At3g19240 – Dem protein in Arabidopsis thaliana [AT3G19240]

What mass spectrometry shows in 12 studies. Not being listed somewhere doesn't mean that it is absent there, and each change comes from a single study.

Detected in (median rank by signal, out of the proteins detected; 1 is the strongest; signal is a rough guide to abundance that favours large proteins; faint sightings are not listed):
• root  no. 2100 of 7100 (4 studies, 1800 to 3400)
• mature pollen  no. 1500 of 3700 (1 study)
• seed  no. 2200 of 7800 (1 study)
• whole plant  no. 2600 of 8400 (2 studies, 1300 to 3900)
• dry seed  no. 1800 of 2800 (1 study)
• seedling  no. 3200 of 5400 (3 studies, 2800 to 4500)
• shoot  no. 3600 of 6100 (2 studies, 3300 to 4000)

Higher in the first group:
• nitrogen starvation vs control with nitrogen [Arabidopsis thaliana Col-0 plants]: 2.7x (n=4)
• nitrogen starvation vs control with nitrogen, in atg5 knockout [Arabidopsis thaliana plants]: 2.1x (n=4)
• nitrogen starvation vs control with nitrogen, in atg7 knockout [Arabidopsis thaliana plants]: 2x (n=4)
• nitrogen starvation vs control with nitrogen, in atg8 nine-gene mutant [Arabidopsis thaliana plants]: 1.5x (n=4)

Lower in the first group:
• Cvi-0 vs Col-0, imbibed seeds, monosomal fraction [seeds of Arabidopsis thaliana accession Cvi-0 vs seeds of Arabidopsis thaliana accession Col-0]: 2x (n=3)